Cricetulus griseus I79_006890, Adenylate kinase 2, mitochondrial

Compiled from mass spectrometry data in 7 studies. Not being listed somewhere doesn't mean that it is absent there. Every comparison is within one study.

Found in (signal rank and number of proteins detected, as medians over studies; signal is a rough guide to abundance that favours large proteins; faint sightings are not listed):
CHO-K1GS cells | no. 150 of 4700 (1 study)
CHO-K1 cells | no. 460 of 3000 (5 studies, 160 to 1200)

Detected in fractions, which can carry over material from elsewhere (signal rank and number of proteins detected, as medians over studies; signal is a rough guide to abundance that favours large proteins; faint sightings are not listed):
CHO cells, culture medium | no. 140 of 1400 (1 study)
CHO cells, subcellular fractions pooled | no. 430 of 4600 (1 study)